Title: Mus musculus Ctnna3 (Catenin alpha-3) [Q65CL1]

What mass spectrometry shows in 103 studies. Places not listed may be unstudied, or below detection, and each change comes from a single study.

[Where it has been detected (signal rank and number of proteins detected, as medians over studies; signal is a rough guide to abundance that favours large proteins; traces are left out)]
heart infarct border zone | rank 500 of 2900 (1 study)
right atrium | rank 910 of 5500 (2 studies, 780 to 1000)
spinal cord | rank 1000 of 5300 (2 studies, 370 to 1700)
left atrium | rank 1000 of 5300 (2 studies, 1000 to 1100)
left ventricle | rank 990 of 4700 (6 studies, 580 to 1300)
right ventricle | rank 1000 of 4800 (4 studies, 830 to 1300)
heart left ventricle | rank 820 of 2900 (7 studies, 450 to 1700)
sciatic nerve | rank 1400 of 6400 (5 studies, 590 to 1700)
heart | rank 1000 of 3600 (33 studies, middle half 590 to 1500)
cardiomyocytes | rank 820 of 1800 (3 studies, 330 to 950)
cerebellum | rank 2100 of 6000 (7 studies, 120 to 4600)
cardiac outflow tract | rank 2100 of 6200 (1 study)
thoracic aorta | rank 2600 of 7900 (1 study)
forebrain | rank 2600 of 7600 (1 study)
muscle | rank 1900 of 3500 (1 study)
dorsal root ganglion | rank 2900 of 7900 (3 studies, 260 to 3100)
tendon | rank 1600 of 2300 (1 study)
lens fiber cells | rank 1600 of 2400 (1 study)
brain | rank 3100 of 6800 (10 studies, middle half 2300 to 3900)
peripheral nerve | rank 2000 of 2900 (1 study)
striatum | rank 3600 of 7800 (3 studies, 3300 to 4400)
testis | rank 4000 of 8600 (3 studies, 1200 to 5300)
thalamus | rank 4100 of 8800 (1 study)
NIH-3T3 cells | rank 3400 of 5700 (1 study)
liver | rank 3700 of 5300 (3 studies, 2300 to 7100)
hippocampus | rank 4200 of 6500 (3 studies, 2900 to 4400)
glomerulus | rank 4300 of 6300 (1 study)
colon | rank 5200 of 8800 (1 study)
glomeruli | rank 5500 of 9700 (1 study)
kidney | rank 5100 of 7300 (2 studies, 2800 to 7400)

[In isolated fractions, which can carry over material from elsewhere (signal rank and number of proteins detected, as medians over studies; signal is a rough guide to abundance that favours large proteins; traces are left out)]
tail tendon, soluble fraction | rank 74 of 2500 (1 study)
spinal cord, insoluble fraction | rank 280 of 3800 (1 study)
heart, membranes | rank 390 of 4900 (1 study)
heart, decellularized extracellular matrix | rank 410 of 2600 (1 study)
brain, membranes | rank 1100 of 4300 (2 studies, 900 to 1200)

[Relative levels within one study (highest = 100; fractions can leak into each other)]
heart 100, brain 33, stomach 17, large intestine 16
sciatic nerve 100, dorsal spinal cord 40, dorsal root ganglion 31
cerebellum 100, septum 31, tectum 30, striatum 26, down to olfactory bulb 10

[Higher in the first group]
crude synaptic vesicle fraction from brains of mice; 3 months vs 1 month old, wild type: 2x (n=3)
crude synaptic vesicle fraction from brains of mice; 10 months vs 1 month old, wild type: 1.8x (n=3)
NP-40 soluble fraction of left ventricles of 14-17 week old mice; Rbm20 R636Q knock-in vs wild type: 1.5x (n=6)
skeletal muscle of C57BL/6N mice; CAG-TFAM overexpression vs control: 2.3x (n=4)

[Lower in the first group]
heart of young mice; cardiac-specific Cox10 knockout vs wild type: 1.8x (n=5)
hearts of mice; AAV wild-type Rbm20 vs PBS, in wild-type mice: 1.3x (n=4)
sciatic nerve of 4-week-old male mice; spared nerve injury vs sham surgery, 14 days after: 1.7x (n=6)

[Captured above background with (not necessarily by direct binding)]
biotin-phenol proximity-labeled streptavidin pull-downs from AAV-infected primary mouse cortical neurons; APEX2-CDK3 proximity labeling vs control AAV: 4.4x (n=3)
pull-downs with biotinylated peptides from sciatic nerve axoplasm of mice; R3 peptide pull-down vs A3 control peptide pull-down: 10x (n=3)

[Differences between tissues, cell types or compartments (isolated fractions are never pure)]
Mus musculus synaptic membranes; cerebellum vs hippocampus, males: 16x higher (n=4)
Mus musculus; cerebellum vs frontal cortex: 8.3x higher (n=8)
heart tissue of mice; right atrium vs right ventricle: 1.8x higher (n=3)

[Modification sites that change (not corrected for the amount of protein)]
S197 phosphorylation (Q65CL1): hearts of 15-week-old male FVB mice; ErbB2 knock-in with ERRα knockout vs wild type: quantified only in Wild type (n=5)